== Ercc2 (DNA 5'-3' helicase) in Rattus norvegicus ==

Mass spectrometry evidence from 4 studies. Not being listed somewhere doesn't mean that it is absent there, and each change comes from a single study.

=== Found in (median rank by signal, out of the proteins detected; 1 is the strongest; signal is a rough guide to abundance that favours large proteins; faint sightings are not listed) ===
* testis; rank 2700 of 5600 (1 study)
* INS-1E cells; rank 4400 of 10000 (1 study)
* heart primordium; rank 4200 of 7200 (1 study)
* primitive heart tube; rank 4700 of 7100 (1 study)

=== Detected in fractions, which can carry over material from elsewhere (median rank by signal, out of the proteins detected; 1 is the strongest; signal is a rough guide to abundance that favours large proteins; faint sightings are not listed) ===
* INS-1E cells, nucleus; rank 2200 of 9300 (1 study)

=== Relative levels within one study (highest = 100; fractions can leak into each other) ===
* fractions of INS-1E cells: nucleus 100, membranes 55, whole 32, cytoplasm 20

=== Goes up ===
* 3 days of differentiation vs undifferentiated myoblasts [membrane-enriched fraction of rat L6 myoblast cell line differentiated into myotubes]: 1.3x (n=3)
* 7-day myotubes vs undifferentiated myoblasts [membrane-enriched fraction of rat L6 myoblast cell line differentiated into myotubes]: 1.3x (n=3)

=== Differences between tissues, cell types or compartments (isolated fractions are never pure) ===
* cytoplasm vs total lysate [Rattus norvegicus INS-1E cells]: 2x lower (n=3)
* nucleus vs total lysate [Rattus norvegicus INS-1E cells]: 3x higher (n=3)